Title: Rattus norvegicus Dbr1 Debranching RNA lariats 1

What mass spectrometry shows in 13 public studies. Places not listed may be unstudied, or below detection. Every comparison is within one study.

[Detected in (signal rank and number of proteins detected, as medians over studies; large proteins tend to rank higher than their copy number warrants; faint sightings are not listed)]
• thymus	rank 1400 of 3800 (1 study)
• heart primordium	rank 2900 of 7200 (1 study)
• PC12 cells	rank 2300 of 3900 (1 study)
• astrocytes	rank 2200 of 3700 (1 study)
• neurointermediate lobe of pituitary	rank 3200 of 7400 (2 studies, 3100 to 3400)
• INS-1E cells	rank 4200 of 10000 (1 study)
• NR8383 cells	rank 3300 of 6000 (1 study)
• submandibular gland	rank 3000 of 4700 (1 study)
• primitive heart tube	rank 3900 of 7100 (1 study)
• frontal cortex	rank 4300 of 6700 (1 study)
• cultured neuronal cells	rank 4200 of 6300 (1 study)
• bone marrow mesenchymal stromal cells	rank 4700 of 7300 (1 study)

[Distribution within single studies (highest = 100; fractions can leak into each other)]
• fractions of INS-1E cells: cytoplasm 100, whole 88, membranes 44, nucleus 28

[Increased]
• 3 days of differentiation vs undifferentiated myoblasts — membrane-enriched fraction of rat L6 myoblast cell line differentiated into myotubes — 1.6× (n=3)
• 7-day myotubes vs undifferentiated myoblasts — membrane-enriched fraction of rat L6 myoblast cell line differentiated into myotubes — 1.6× (n=3)

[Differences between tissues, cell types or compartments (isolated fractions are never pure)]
• membrane fraction vs total lysate — Rattus norvegicus INS-1E cells — 2.4× lower (n=3)
• nucleus vs total lysate — Rattus norvegicus INS-1E cells — 3.3× lower (n=3)